== Negative-ion lipid species in the canine cancer cell line Yamane ==

Yamane is a canine tumour cell line included in a 31-line panel profiled to look for lipid features that predict sensitivity to ferroptosis. In ferroptosis, phospholipids containing polyunsaturated fatty acids are peroxidised in an iron-dependent way, so a cell's membrane lipid composition helps determine how susceptible it is. Cells grown without treatment in RPMI with fetal bovine serum were pelleted, their lipids were extracted with methyl-tert-butyl ether, and the extracts were analysed by reversed-phase LC-MS/MS in negative-ion mode.

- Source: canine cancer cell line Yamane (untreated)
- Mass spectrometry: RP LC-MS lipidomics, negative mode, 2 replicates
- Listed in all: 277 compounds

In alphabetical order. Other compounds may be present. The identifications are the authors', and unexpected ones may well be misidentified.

- Arachidonic acid
- CL 16:0_16:1_18:1_18:1
- CL 16:1_16:1_18:1_18:1
- CL 16:1_16:1_18:1_20:4 (tentative)
- CL 16:1_16:1_18:1_22:4 (tentative)
- CL 16:1_18:1_18:1_18:1
- CL 16:1_18:1_18:1_18:2
- CL 16:1_18:1_18:2_18:2
- CL 16:1_18:1_18:2_20:4
- CL 18:1_18:1_18:1_18:1
- CL 18:1_18:1_18:1_18:2
- CL 18:1_18:1_18:1_20:4 (tentative)
- CL 18:1_18:1_18:2_18:2
- CL 18:1_18:2_18:2_18:2
- DHA
- Eicosatrienoic acid
- EPA
- FA 18:1
- FA 18:2
- FA 20:2
- FA 22:4
- LPC 16:0
- LPC 16:1
- LPC 18:0
- LPC 18:1
- LPE 16:0
- LPE 16:1
- LPE 18:0
- LPE 18:1
- LPE 20:2
- LPE 20:4
- LPE 22:4
- LPE 22:5
- LPE O-18:1
- LPE P-16:0
- LPE P-20:0
- LPG 18:1
- LPG 22:6
- LPI 18:0
- LPI 18:1
- LPI 20:3
- LPI 20:4
- LPS 18:1
- Palmitic acid
- PC 14:0_16:0
- PC 14:0_16:1
- PC 14:1_16:1
- PC 14:1_20:4
- PC 15:0_16:0
- PC 15:0_16:1
- PC 15:1_16:1
- PC 15:1_18:2
- PC 16:0_16:0
- PC 16:0_16:1
- PC 16:0_17:1
- PC 16:0_18:0
- PC 16:0_18:1
- PC 16:0_18:3
- PC 16:0_20:0
- PC 16:0_20:3
- PC 16:0_20:4
- PC 16:0_20:5
- PC 16:0_22:1
- PC 16:0_22:6
- PC 16:0_24:1
- PC 16:1_16:1
- PC 16:1_17:1
- PC 16:1_18:1
- PC 16:1_18:2
- PC 16:1_18:3
- PC 16:1_20:4
- PC 16:1_20:5
- PC 16:1_22:6
- PC 17:0_18:0
- PC 17:1_18:1
- PC 17:1_20:2
- PC 17:1_20:4
- PC 18:0_18:1
- PC 18:0_18:3
- PC 18:0_18:4
- PC 18:0_20:4
- PC 18:0_20:5
- PC 18:0_22:3
- PC 18:0_22:4
- PC 18:0_22:5
- PC 18:0_22:6
- PC 18:0_24:4
- PC 18:1_18:1
- PC 18:1_18:2
- PC 18:1_19:0
- PC 18:1_19:1
- PC 18:1_20:1
- PC 18:1_20:2
- PC 18:1_20:4
- PC 18:1_20:5
- PC 18:1_22:1
- PC 18:1_22:2
- PC 18:1_22:4
- PC 18:1_22:5
- PC 18:1_22:6
- PC 18:1_24:0
- PC 18:1_24:1
- PC 18:1_24:2
- PC 19:0_20:2
- PC 20:1_20:3
- PC 20:3_20:4
- PC 20:4_20:4
- PC O-16:0/14:0
- PC O-16:0/16:1
- PC O-16:0/20:4
- PC O-16:0/22:1
- PC O-16:1/18:1
- PC O-18:0/16:0
- PC O-18:0/18:1
- PC O-18:0/20:4
- PC O-18:0/22:1
- PC O-18:0/22:4
- PC O-18:1/16:0
- PC O-18:1/16:1
- PC O-18:1/20:4
- PC P-16:0/16:0
- PC P-16:0/20:4
- PC P-16:1/18:1
- PC P-16:1/20:4
- PC P-16:1/22:4
- PC P-18:1/20:4
- PE 14:0_16:0
- PE 14:0_16:1
- PE 16:0/16:0
- PE 16:0_16:1
- PE 16:0_17:1
- PE 16:0_18:0
- PE 16:0_18:1
- PE 16:0_18:3
- PE 16:0_20:3
- PE 16:0_20:4
- PE 16:0_22:6
- PE 16:1_17:1
- PE 16:1_18:1
- PE 16:1_22:6
- PE 17:0_18:0
- PE 17:0_20:3
- PE 17:0_20:4
- PE 17:1_18:1
- PE 18:0_18:1
- PE 18:0_18:2
- PE 18:0_20:1
- PE 18:0_20:2
- PE 18:0_20:4
- PE 18:0_20:5
- PE 18:0_22:4
- PE 18:0_22:5
- PE 18:0_22:6
- PE 18:0_24:4
- PE 18:0_24:5 (tentative)
- PE 18:1/18:1
- PE 18:1_18:2
- PE 18:1_19:0
- PE 18:1_20:1
- PE 18:1_20:4
- PE 18:1_22:0
- PE 18:1_22:1
- PE 18:1_22:6
- PE 18:1_24:0
- PE 18:1_24:1
- PE 18:2_24:1
- PE 19:0_20:2
- PE 20:0_20:4
- PE 20:2_22:2
- PE 20:4_24:1
- PE O-16:0/18:1
- PE O-16:0/20:2
- PE O-16:1/16:1
- PE O-16:1/18:1
- PE O-18:0/20:2
- PE O-18:0/20:3
- PE O-18:0/22:2
- PE O-18:1/18:1
- PE O-18:1/20:1
- PE O-18:1/20:2
- PE O-18:1/22:1
- PE O-18:1/22:2
- PE O-18:1/22:4
- PE O-20:1/16:0
- PE O-20:1/22:4
- PE O-22:1/20:4
- PE P-16:0/17:1
- PE P-16:0/18:3
- PE P-16:0/20:4
- PE P-16:0/20:5
- PE P-16:0/22:4
- PE P-16:1/20:4
- PE P-18:0/17:1
- PE P-18:0/19:1
- PE P-18:0/20:4
- PE P-18:0/20:5
- PE P-18:0/22:5
- PE P-18:1/16:1
- PE P-18:1/18:1
- PE P-18:1/18:2
- PE P-18:1/20:2
- PE P-18:1/20:4
- PE P-18:1/20:5
- PE P-18:1/22:2
- PE P-18:1/22:4
- PE P-18:1/22:5
- PE P-18:1/22:6
- PE P-20:0/20:4
- PE P-20:0/22:6
- PE P-20:1/22:1
- PE P-20:1/22:2
- PE P-20:1/22:5
- PE P-22:1/20:4
- PG 15:0_18:1
- PG 16:0_22:6
- PG 16:1_22:6
- PG 18:1/18:1
- PG 18:1_18:2
- PG 18:1_22:5
- PG 18:2_22:6
- PG 20:3_22:6
- PG 20:4_22:6
- PG 22:6_22:6
- PI 14:1_18:0
- PI 16:0_18:1
- PI 16:0_20:3
- PI 16:0_20:4
- PI 16:0_22:6
- PI 16:0_24:4
- PI 16:1_18:1
- PI 16:1_20:4
- PI 17:0_18:0
- PI 17:0_20:4
- PI 18:0_18:1
- PI 18:0_18:2
- PI 18:0_20:4
- PI 18:0_22:3
- PI 18:0_22:4
- PI 18:0_22:6
- PI 18:1_18:1
- PI 18:1_20:2
- PI 18:1_20:3
- PI 18:1_20:4
- PI 18:1_20:5
- PI 18:1_22:5
- PI 18:1_22:6
- PI O-18:1_20:4
- PS 16:0_18:0
- PS 16:0_20:3
- PS 16:1_19:1
- PS 18:0_18:1
- PS 18:0_20:1
- PS 18:0_20:2
- PS 18:0_20:3
- PS 18:0_22:4
- PS 18:0_24:6
- PS 18:1_18:1
- PS 18:1_19:1
- PS 18:1_20:4
- PS 18:1_22:0
- PS 18:1_22:1
- PS 18:1_24:1
- PS 18:2_20:3
- PS 19:1_20:4 (tentative)
- PS 20:1_20:2
- PS 20:3_20:3
- PS 20:3_20:4
- PS 20:3_22:5
- PS 20:3_22:6
- PS 20:4_24:1
- PS O-18:1_16:1
- PS O-18:1_18:1
- PS O-18:1_20:4
- PS P-18:1_16:1
- PS P-18:1_18:1
- PS P-18:1_20:4
- Stearic acid

The list is made up of membrane glycerophospholipid classes (PC, PE, PI, PS, PG and their lyso forms), cardiolipins and free fatty acids. Many PE plasmalogens carry 20:4, 22:4 or 22:5 chains; these polyunsaturated ether lipids have been linked to ferroptosis susceptibility. Sphingolipids and neutral lipids were measured separately in positive-ion mode and do not appear here.